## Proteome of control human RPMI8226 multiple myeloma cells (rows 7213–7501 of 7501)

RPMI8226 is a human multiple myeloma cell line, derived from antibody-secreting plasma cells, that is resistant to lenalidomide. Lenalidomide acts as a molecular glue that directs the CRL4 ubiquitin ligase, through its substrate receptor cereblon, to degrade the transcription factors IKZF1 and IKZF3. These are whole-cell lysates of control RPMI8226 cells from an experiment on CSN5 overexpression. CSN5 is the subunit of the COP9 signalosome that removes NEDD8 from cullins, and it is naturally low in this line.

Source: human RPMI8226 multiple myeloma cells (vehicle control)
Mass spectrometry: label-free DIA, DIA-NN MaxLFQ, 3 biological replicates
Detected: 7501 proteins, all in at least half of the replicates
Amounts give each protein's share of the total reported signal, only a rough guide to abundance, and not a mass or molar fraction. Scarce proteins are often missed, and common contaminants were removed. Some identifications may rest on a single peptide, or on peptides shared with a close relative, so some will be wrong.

7213. WIPF2 – WAS/WASL-interacting protein family member 2; 1.2 ppm, seen in 2 of 3
7214. ZNF12 – Zinc finger protein 12; 1.2 ppm
7215. TCN2 – Transcobalamin-2; 1.2 ppm
7216. CDR2 – Cerebellar degeneration-related protein 2; 1.2 ppm
7217. APC – Adenomatous polyposis coli protein; 1.2 ppm
7218. PAGR1 – PAXIP1-associated glutamate-rich protein 1; 1.2 ppm, seen in 2 of 3
7219. KMT2E – Inactive histone-lysine N-methyltransferase 2E; 1.2 ppm
7220. CDKL5 – Cyclin-dependent kinase-like 5; 1.2 ppm, seen in 2 of 3
7221. SLC25A35 – Solute carrier family 25 member 35; 1.2 ppm, seen in 2 of 3
7222. ZNF189 – Zinc finger protein 189; 1.2 ppm
7223. PANX1 – Pannexin-1; 1.2 ppm
7224. SPOP – Speckle-type POZ protein; 1.2 ppm, seen in 2 of 3
7225. ATRN – Attractin; 1.2 ppm
7226. STXBP4 – Syntaxin-binding protein 4; 1.2 ppm
7227. DCAF15 – DDB1- and CUL4-associated factor 15; 1.2 ppm
7228. METTL15 – 12S rRNA N(4)-cytidine methyltransferase METTL15; 1.2 ppm
7229. NR2F6 – Nuclear receptor subfamily 2 group F member 6; 1.2 ppm
7230. TUFT1 – Tuftelin; 1.2 ppm
7231. CRY1 – Cryptochrome-1; 1.2 ppm, seen in 2 of 3
7232. TPK1 – Thiamine pyrophosphokinase 1; 1.2 ppm, seen in 2 of 3
7233. TRIM41 – E3 ubiquitin-protein ligase TRIM41; 1.2 ppm
7234. CKMT2 – Creatine kinase S-type, mitochondrial; 1.2 ppm
7235. MICAL2 – [F-actin]-monooxygenase MICAL2; 1.2 ppm
7236. CD8B2 – T-cell surface glycoprotein CD8 beta-2 chain; 1.2 ppm, seen in 2 of 3
7237. TMCC2 – Transmembrane and coiled-coil domains protein 2; 1.2 ppm, seen in 2 of 3
7238. ZNF544 – Zinc finger protein 544; 1.2 ppm
7239. LY96 – Lymphocyte antigen 96; 1.2 ppm
7240. ZNF410 – Zinc finger protein 410; 1.2 ppm
7241. ABHD18 – Protein ABHD18; 1.2 ppm
7242. FGF2 – Fibroblast growth factor 2; 1.2 ppm
7243. SHPRH – E3 ubiquitin-protein ligase SHPRH; 1.2 ppm
7244. CEP57 – Centrosomal protein of 57 kDa; 1.1 ppm
7245. TVP23B – Golgi apparatus membrane protein TVP23 homolog B; 1.1 ppm, seen in 2 of 3
7246. C1orf159 – Uncharacterized protein C1orf159; 1.1 ppm
7247. KSR1 – Kinase suppressor of Ras 1; 1.1 ppm
7248. SMPD1 – Sphingomyelin phosphodiesterase; 1.1 ppm
7249. FAM53B – Protein FAM53B; 1.1 ppm, seen in 2 of 3
7250. PMS2P11 – Putative postmeiotic segregation increased 2-like protein 11; 1.1 ppm, seen in 2 of 3
7251. SKIL – Ski-like protein; 1.1 ppm
7252. NCF1B/NCF1C/NCF1 – Putative neutrophil cytosol factor 1B; 1.1 ppm, seen in 2 of 3
7253. KCTD9 – BTB/POZ domain-containing protein KCTD9; 1.1 ppm
7254. TTC21B – Tetratricopeptide repeat protein 21B; 1.1 ppm
7255. TCP11L1 – T-complex protein 11-like protein 1; 1.1 ppm
7256. MLXIP – MLX-interacting protein; 1.1 ppm, seen in 2 of 3
7257. TMEM39B – Transmembrane protein 39B; 1.1 ppm
7258. TMEM181 – Transmembrane protein 181; 1.1 ppm
7259. ITPR1 – Inositol 1,4,5-trisphosphate-gated calcium channel ITPR1; 1.1 ppm
7260. ZNF445 – Zinc finger protein 445; 1.1 ppm
7261. ICE1 – Little elongation complex subunit 1; 1.1 ppm
7262. SH3BP5L – SH3 domain-binding protein 5-like; 1.1 ppm
7263. CRTC3 – CREB-regulated transcription coactivator 3; 1.1 ppm
7264. PCNX3 – Pecanex-like protein 3; 1.1 ppm
7265. AGRN – Agrin; 1.1 ppm, seen in 2 of 3
7266. TTC14 – Tetratricopeptide repeat protein 14; 1.1 ppm
7267. TRAF4 – TNF receptor-associated factor 4; 1.1 ppm
7268. RASA3 – Ras GTPase-activating protein 3; 1.1 ppm, seen in 2 of 3
7269. CDC25B – M-phase inducer phosphatase 2; 1.1 ppm, seen in 2 of 3
7270. MIB2 – E3 ubiquitin-protein ligase MIB2; 1.1 ppm
7271. UTRN – Utrophin; 1.1 ppm
7272. B4GALT6 – Beta-1,4-galactosyltransferase 6; 1.1 ppm
7273. DPH6 – Diphthine--ammonia ligase; 1.1 ppm
7274. PDZD11 – PDZ domain-containing protein 11; 1.1 ppm
7275. LYRM1 – LYR motif-containing protein 1; 1.1 ppm
7276. ARRDC2 – Arrestin domain-containing protein 2; 1.1 ppm
7277. HMOX1 – Heme oxygenase 1; 1.1 ppm
7278. EDRF1 – Erythroid differentiation-related factor 1; 1.1 ppm, seen in 2 of 3
7279. LRATD1 – Protein LRATD1; 1.1 ppm
7280. SIK2 – Serine/threonine-protein kinase SIK2; 1 ppm
7281. DCAF4 – DDB1- and CUL4-associated factor 4; 1 ppm
7282. STN1 – CST complex subunit STN1; 1 ppm
7283. KAZN – Kazrin; 1 ppm
7284. EXTL3 – Exostosin-like 3; 1 ppm
7285. BTBD9 – BTB/POZ domain-containing protein 9; 1 ppm
7286. GPANK1 – G patch domain and ankyrin repeat-containing protein 1; 1 ppm, seen in 2 of 3
7287. DCUN1D4 – DCN1-like protein 4; 1 ppm
7288. SUPT20H – Transcription factor SPT20 homolog; 1 ppm
7289. INSIG1 – Insulin-induced gene 1 protein; 1 ppm, seen in 2 of 3
7290. MAN2A2 – Alpha-mannosidase 2x; 1 ppm, seen in 2 of 3
7291. PRNP – Major prion protein; 1 ppm, seen in 2 of 3
7292. DOLPP1 – Dolichyldiphosphatase 1; 1 ppm, seen in 2 of 3
7293. NRBP2 – Nuclear receptor-binding protein 2; 1 ppm
7294. FEM1C – Protein fem-1 homolog C; 1 ppm
7295. KISS1R – KiSS-1 receptor; 1 ppm
7296. ARHGAP12 – Rho GTPase-activating protein 12; 1 ppm
7297. IFT56 – Intraflagellar transport protein 56; 1 ppm
7298. GBA2 – Non-lysosomal glucosylceramidase; 1 ppm
7299. NDUFAF8 – NADH dehydrogenase [ubiquinone] 1 alpha subcomplex assembly factor 8; 1 ppm
7300. UMAD1 – UBAP1-MVB12-associated (UMA)-domain containing protein 1; 0.99 ppm
7301. DCLK2 – Serine/threonine-protein kinase DCLK2; 0.99 ppm
7302. YAE1 – Protein YAE1 homolog; 0.99 ppm
7303. CARD6 – Caspase recruitment domain-containing protein 6; 0.98 ppm
7304. TCTN3 – Tectonic-3; 0.97 ppm, seen in 2 of 3
7305. TAFAZZIN – Tafazzin; 0.97 ppm
7306. FAM114A1 – Protein NOXP20; 0.96 ppm
7307. CDCA7L – Cell division cycle-associated 7-like protein; 0.96 ppm
7308. CHST14 – Carbohydrate sulfotransferase 14; 0.96 ppm, seen in 2 of 3
7309. IFNGR1 – Interferon gamma receptor 1; 0.95 ppm
7310. MRTFA – Myocardin-related transcription factor A; 0.95 ppm
7311. BRI3 – Membrane protein BRI3; 0.94 ppm
7312. LTB – Lymphotoxin-beta; 0.94 ppm
7313. KLHDC10 – Kelch domain-containing protein 10; 0.94 ppm
7314. ZNF865 – Zinc finger protein 865; 0.94 ppm
7315. TICRR – Treslin; 0.93 ppm
7316. ICAM5 – Intercellular adhesion molecule 5; 0.93 ppm
7317. XBP1 – X-box-binding protein 1; 0.93 ppm
7318. NUDT14 – Uridine diphosphate glucose pyrophosphatase NUDT14; 0.92 ppm, seen in 2 of 3
7319. KPTN – KICSTOR complex protein kaptin; 0.92 ppm
7320. C1orf74 – UPF0739 protein C1orf74; 0.92 ppm
7321. NOMO1 – BOS complex subunit NOMO1; 0.91 ppm
7322. NOS3/NOS1 – Nitric oxide synthase 3; 0.91 ppm, seen in 2 of 3
7323. MTMR8 – Phosphatidylinositol-3,5-bisphosphate 3-phosphatase MTMR8; 0.91 ppm, seen in 2 of 3
7324. HNF1B – Hepatocyte nuclear factor 1-beta; 0.9 ppm
7325. CRACR2B – EF-hand calcium-binding domain-containing protein 4A; 0.9 ppm
7326. ZNF691 – Zinc finger protein 691; 0.9 ppm
7327. RLIM – E3 ubiquitin-protein ligase RLIM; 0.9 ppm
7328. TLCD1 – TLC domain-containing protein 1; 0.9 ppm
7329. RSAD1 – Radical S-adenosyl methionine domain-containing protein 1, mitochondrial; 0.9 ppm, seen in 2 of 3
7330. GPCPD1 – Glycerophosphocholine phosphodiesterase GPCPD1; 0.89 ppm
7331. DOCK9 – Dedicator of cytokinesis protein 9; 0.89 ppm
7332. SLC25A38 – Mitochondrial glycine transporter; 0.89 ppm
7333. KCTD6 – BTB/POZ domain-containing protein KCTD6; 0.88 ppm
7334. TSC22D3 – TSC22 domain family protein 3; 0.88 ppm
7335. SAPCD2 – Suppressor APC domain-containing protein 2; 0.88 ppm, seen in 2 of 3
7336. CTC1 – CST complex subunit CTC1; 0.88 ppm
7337. FOXP1 – Forkhead box protein P1; 0.87 ppm, seen in 2 of 3
7338. PTBP2 – Polypyrimidine tract-binding protein 2; 0.87 ppm
7339. C6orf120 – UPF0669 protein C6orf120; 0.86 ppm, seen in 2 of 3
7340. ZNF407 – Zinc finger protein 407; 0.86 ppm, seen in 2 of 3
7341. MOV10 – Helicase MOV-10; 0.85 ppm
7342. INO80B – INO80 complex subunit B; 0.85 ppm
7343. MTERF1 – Transcription termination factor 1, mitochondrial; 0.83 ppm, seen in 2 of 3
7344. SIAH2/SIAH1 – E3 ubiquitin-protein ligase SIAH2; 0.83 ppm
7345. ZNHIT1 – Zinc finger HIT domain-containing protein 1; 0.83 ppm, seen in 2 of 3
7346. TADA2A – Transcriptional adapter 2-alpha; 0.83 ppm
7347. CFAP97 – Cilia- and flagella-associated protein 97; 0.83 ppm
7348. ZFP64 – Zinc finger protein 64; 0.82 ppm
7349. EXTL2 – Exostosin-like 2; 0.82 ppm, seen in 2 of 3
7350. CBFA2T2 – Protein CBFA2T2; 0.82 ppm
7351. SLC35E2B – Solute carrier family 35 member E2B; 0.81 ppm
7352. C9orf72 – Guanine nucleotide exchange factor C9orf72; 0.81 ppm
7353. PHF2 – Lysine-specific demethylase PHF2; 0.81 ppm, seen in 2 of 3
7354. IL27RA – Interleukin-27 receptor subunit alpha; 0.81 ppm, seen in 2 of 3
7355. CEP135 – Centrosomal protein of 135 kDa; 0.81 ppm, seen in 2 of 3
7356. KICS2 – KICSTOR subunit 2; 0.8 ppm, seen in 2 of 3
7357. ZNF587 – Zinc finger protein 587; 0.8 ppm
7358. USP42 – Ubiquitin carboxyl-terminal hydrolase 42; 0.8 ppm
7359. REXO1 – RNA exonuclease 1 homolog; 0.79 ppm, seen in 2 of 3
7360. MLX – Max-like protein X; 0.79 ppm
7361. CPN1 – Carboxypeptidase N catalytic chain; 0.78 ppm
7362. SBNO2 – Protein strawberry notch homolog 2; 0.78 ppm
7363. HYCC1 – Hyccin; 0.78 ppm, seen in 2 of 3
7364. HASPIN – Serine/threonine-protein kinase haspin; 0.78 ppm, seen in 2 of 3
7365. TMA7B/TMA7 – Translation machinery-associated protein 7B; 0.77 ppm
7366. THUMPD2 – U6 snRNA (guanine-N(2))-methyltransferase THUMPD2; 0.77 ppm
7367. SOBP – Sine oculis-binding protein homolog; 0.77 ppm
7368. MARCHF7 – E3 ubiquitin-protein ligase MARCHF7; 0.76 ppm
7369. TEC – Tyrosine-protein kinase Tec; 0.76 ppm, seen in 2 of 3
7370. BRIP1 – Fanconi anemia group J protein; 0.76 ppm
7371. ZNF76 – Zinc finger protein 76; 0.76 ppm
7372. KANK1 – KN motif and ankyrin repeat domain-containing protein 1; 0.75 ppm, seen in 2 of 3
7373. NAT1 – Arylamine N-acetyltransferase 1; 0.75 ppm, seen in 2 of 3
7374. LNX2 – Ligand of Numb protein X 2; 0.75 ppm, seen in 2 of 3
7375. GABRQ – Gamma-aminobutyric acid receptor subunit theta; 0.75 ppm, seen in 2 of 3
7376. C1orf174 – UPF0688 protein C1orf174; 0.75 ppm
7377. AOC1 – Diamine oxidase [copper-containing]; 0.75 ppm, seen in 2 of 3
7378. TTC31 – Tetratricopeptide repeat protein 31; 0.74 ppm
7379. TMEM120A – Transmembrane protein 120A; 0.74 ppm, seen in 2 of 3
7380. FKBPL – FK506-binding protein-like; 0.74 ppm, seen in 2 of 3
7381. TMEM200A – Transmembrane protein 200A; 0.74 ppm, seen in 2 of 3
7382. B4GALT5 – Beta-1,4-galactosyltransferase 5; 0.74 ppm
7383. FBH1 – F-box DNA helicase 1; 0.73 ppm
7384. EGFL7 – Epidermal growth factor-like protein 7; 0.73 ppm, seen in 2 of 3
7385. DMGDH – Dimethylglycine dehydrogenase, mitochondrial; 0.73 ppm
7386. CYBRD1 – Plasma membrane ascorbate-dependent reductase CYBRD1; 0.73 ppm
7387. TAF1A – TATA box-binding protein-associated factor RNA polymerase I subunit A; 0.73 ppm
7388. TAF11 – Transcription initiation factor TFIID subunit 11; 0.72 ppm
7389. NTAQ1 – Protein N-terminal glutamine amidohydrolase; 0.72 ppm
7390. ZFP90 – Zinc finger protein 90 homolog; 0.72 ppm
7391. HAPSTR1 – HUWE1-associated protein modifying stress responses 1; 0.71 ppm, seen in 2 of 3
7392. ZNF696 – Zinc finger protein 696; 0.71 ppm, seen in 2 of 3
7393. KATNBL1 – KATNB1-like protein 1; 0.7 ppm, seen in 2 of 3
7394. KIF1C – Kinesin-like protein KIF1C; 0.69 ppm
7395. TMEM59 – Transmembrane protein 59; 0.69 ppm, seen in 2 of 3
7396. TNRC18 – Trinucleotide repeat-containing gene 18 protein; 0.69 ppm
7397. TMEM222 – Transmembrane protein 222; 0.68 ppm, seen in 2 of 3
7398. LACC1 – Purine nucleoside phosphorylase LACC1; 0.68 ppm
7399. RBMXL1 – RNA binding motif protein, X-linked-like-1; 0.68 ppm
7400. CDC42SE1 – CDC42 small effector protein 1; 0.67 ppm
7401. RIT1 – GTP-binding protein Rit1; 0.67 ppm
7402. TMEM51 – Transmembrane protein 51; 0.66 ppm
7403. C19orf53 – Leydig cell tumor 10 kDa protein homolog; 0.66 ppm
7404. SDHAF4 – Succinate dehydrogenase assembly factor 4, mitochondrial; 0.65 ppm
7405. HIVEP1 – Zinc finger protein 40; 0.65 ppm
7406. FZR1 – Fizzy-related protein homolog; 0.64 ppm
7407. RAB20 – Ras-related protein Rab-20; 0.64 ppm, seen in 2 of 3
7408. PLPP6 – Polyisoprenoid diphosphate/phosphate phosphohydrolase PLPP6; 0.63 ppm
7409. GALNT18 – Polypeptide N-acetylgalactosaminyltransferase 18; 0.63 ppm
7410. MPRIP – Myosin phosphatase Rho-interacting protein; 0.62 ppm
7411. SDR39U1 – Epimerase family protein SDR39U1; 0.61 ppm
7412. CXCR4 – C-X-C chemokine receptor type 4; 0.6 ppm
7413. HEATR5A – HEAT repeat-containing protein 5A; 0.58 ppm, seen in 2 of 3
7414. UBE2E3 – Ubiquitin-conjugating enzyme E2 E3; 0.58 ppm
7415. TMEM164 – Transmembrane protein 164; 0.58 ppm
7416. KLHL15 – Kelch-like protein 15; 0.58 ppm, seen in 2 of 3
7417. PAQR4 – Progestin and adipoQ receptor family member 4; 0.57 ppm, seen in 2 of 3
7418. SCLT1 – Sodium channel and clathrin linker 1; 0.57 ppm
7419. ZSWIM1 – Zinc finger SWIM domain-containing protein 1; 0.57 ppm, seen in 2 of 3
7420. MGAT4B – Alpha-1,3-mannosyl-glycoprotein 4-beta-N-acetylglucosaminyltransferase B; 0.57 ppm, seen in 2 of 3
7421. ZNF414 – Zinc finger protein 414; 0.56 ppm
7422. TEPSIN – AP-4 complex accessory subunit Tepsin; 0.56 ppm
7423. DVL1 – Segment polarity protein dishevelled homolog DVL-1; 0.56 ppm
7424. OGG1 – N-glycosylase/DNA lyase; 0.56 ppm
7425. CES2 – Cocaine esterase; 0.56 ppm
7426. RNF111 – E3 ubiquitin-protein ligase Arkadia; 0.56 ppm, seen in 2 of 3
7427. ALMS1 – Centrosome-associated protein ALMS1; 0.55 ppm, seen in 2 of 3
7428. HOXB9 – Homeobox protein Hox-B9; 0.55 ppm
7429. ODAD4 – Outer dynein arm-docking complex subunit 4; 0.54 ppm
7430. SLX4IP – Protein SLX4IP; 0.54 ppm, seen in 2 of 3
7431. ZSCAN22 – Zinc finger and SCAN domain-containing protein 22; 0.52 ppm, seen in 2 of 3
7432. ZNF268 – Zinc finger protein 268; 0.52 ppm
7433. MAF1 – Repressor of RNA polymerase III transcription MAF1 homolog; 0.52 ppm, seen in 2 of 3
7434. ANAPC11 – Anaphase-promoting complex subunit 11; 0.52 ppm, seen in 2 of 3
7435. USB1 – U6 snRNA phosphodiesterase 1; 0.52 ppm, seen in 2 of 3
7436. SPDEF – SAM pointed domain-containing Ets transcription factor; 0.51 ppm, seen in 2 of 3
7437. PLCXD1 – PI-PLC X domain-containing protein 1; 0.51 ppm, seen in 2 of 3
7438. GRK3 – G protein-coupled receptor kinase 3; 0.51 ppm, seen in 2 of 3
7439. SMCR8 – Guanine nucleotide exchange protein SMCR8; 0.51 ppm
7440. C9orf40 – Uncharacterized protein C9orf40; 0.5 ppm
7441. ANKRD11 – Ankyrin repeat domain-containing protein 11; 0.5 ppm, seen in 2 of 3
7442. AREL1 – Apoptosis-resistant E3 ubiquitin protein ligase 1; 0.5 ppm
7443. CEBPZOS – Protein CEBPZOS; 0.49 ppm
7444. AXIN1 – Axin-1; 0.47 ppm, seen in 2 of 3
7445. KCNQ1 – Potassium voltage-gated channel subfamily KQT member 1; 0.47 ppm, seen in 2 of 3
7446. ENAH – Protein enabled homolog; 0.47 ppm, seen in 2 of 3
7447. ZFTRAF1 – Zinc finger TRAF-type-containing protein 1; 0.47 ppm
7448. ZNF614 – Zinc finger protein 614; 0.46 ppm
7449. GIMAP4 – GTPase IMAP family member 4; 0.46 ppm, seen in 2 of 3
7450. WASL – Actin nucleation-promoting factor WASL; 0.46 ppm
7451. CSPP1 – Centrosome and spindle pole-associated protein 1; 0.45 ppm
7452. SLC31A1 – High affinity copper uptake protein 1; 0.45 ppm
7453. ORAI1 – Calcium release-activated calcium channel protein 1; 0.45 ppm
7454. DGCR6/DGCR6L – Protein DGCR6; 0.44 ppm
7455. ANKLE1 – Ankyrin repeat and LEM domain-containing protein 1; 0.44 ppm, seen in 2 of 3
7456. TFDP2 – Transcription factor Dp-2; 0.44 ppm
7457. CCDC82 – Coiled-coil domain-containing protein 82; 0.44 ppm, seen in 2 of 3
7458. TTC12 – Tetratricopeptide repeat protein 12; 0.43 ppm
7459. ZNF480 – Zinc finger protein 480; 0.43 ppm
7460. ASXL3 – Putative Polycomb group protein ASXL3; 0.43 ppm, seen in 2 of 3
7461. LEPROT – Leptin receptor gene-related protein; 0.42 ppm
7462. RAD54L – DNA repair and recombination protein RAD54-like; 0.42 ppm
7463. DAPK3 – Death-associated protein kinase 3; 0.41 ppm, seen in 2 of 3
7464. TNFRSF25 – Tumor necrosis factor receptor superfamily member 25; 0.41 ppm
7465. FANCL – E3 ubiquitin-protein ligase FANCL; 0.39 ppm, seen in 2 of 3
7466. CAMTA1 – Calmodulin-binding transcription activator 1; 0.39 ppm
7467. RIGI – Antiviral innate immune response receptor RIG-I; 0.38 ppm, seen in 2 of 3
7468. RPL26L1 – Ribosomal protein uL24-like; 0.37 ppm
7469. DDN – Dendrin; 0.37 ppm, seen in 2 of 3
7470. PPP1R13B – Apoptosis-stimulating of p53 protein 1; 0.36 ppm
7471. PLPP1 – Phospholipid phosphatase 1; 0.36 ppm
7472. DDHD2 – Triacylglycerol hydrolase DDHD2; 0.35 ppm, seen in 2 of 3
7473. DAB2IP – Disabled homolog 2-interacting protein; 0.34 ppm, seen in 2 of 3
7474. ZFAND5 – AN1-type zinc finger protein 5; 0.32 ppm, seen in 2 of 3
7475. CDAN1 – Codanin-1; 0.32 ppm, seen in 2 of 3
7476. GPATCH3 – G patch domain-containing protein 3; 0.31 ppm
7477. ZBTB3 – Zinc finger and BTB domain-containing protein 3; 0.31 ppm, seen in 2 of 3
7478. ZNF526 – Zinc finger protein 526; 0.3 ppm
7479. GPATCH2L – G patch domain-containing protein 2-like; 0.28 ppm, seen in 2 of 3
7480. EAF2 – ELL-associated factor 2; 0.28 ppm, seen in 2 of 3
7481. SLC41A1/SLC41A2 – Solute carrier family 41 member 1; 0.27 ppm
7482. VCPKMT – Protein N-lysine methyltransferase METTL21D; 0.27 ppm, seen in 2 of 3
7483. ZNF132 – Zinc finger protein 132; 0.27 ppm, seen in 2 of 3
7484. ZNF142 – Zinc finger protein 142; 0.26 ppm, seen in 2 of 3
7485. SNRNP25 – U11/U12 small nuclear ribonucleoprotein 25 kDa protein; 0.26 ppm
7486. MYNN – Myoneurin; 0.25 ppm
7487. CLSTN1 – Calsyntenin-1; 0.24 ppm, seen in 2 of 3
7488. GPAM – Glycerol-3-phosphate acyltransferase 1, mitochondrial; 0.24 ppm, seen in 2 of 3
7489. TSC22D1 – TSC22 domain family protein 1; 0.24 ppm
7490. CDKN2A – Tumor suppressor ARF; 0.23 ppm, seen in 2 of 3
7491. MAST2 – Microtubule-associated serine/threonine-protein kinase 2; 0.23 ppm, seen in 2 of 3
7492. RAD51D – DNA repair protein RAD51 homolog 4; 0.23 ppm, seen in 2 of 3
7493. DIPK1A – Divergent protein kinase domain 1A; 0.22 ppm, seen in 2 of 3
7494. ATG14 – Beclin 1-associated autophagy-related key regulator; 0.21 ppm, seen in 2 of 3
7495. SNAPC1 – snRNA-activating protein complex subunit 1; 0.19 ppm, seen in 2 of 3
7496. HEMK1 – MTRF1L release factor glutamine methyltransferase; 0.16 ppm, seen in 2 of 3
7497. KIAA0930 – Uncharacterized protein KIAA0930; 0.15 ppm, seen in 2 of 3
7498. MAP3K6 – Mitogen-activated protein kinase kinase kinase 6; 0.14 ppm, seen in 2 of 3
7499. PPRC1 – Peroxisome proliferator-activated receptor gamma coactivator-related protein 1; 0.13 ppm, seen in 2 of 3
7500. RYBP – RING1 and YY1-binding protein; 0.11 ppm, seen in 2 of 3
7501. HERPUD2 – Homocysteine-responsive endoplasmic reticulum-resident ubiquitin-like domain member 2 protein; 0.1 ppm, seen in 2 of 3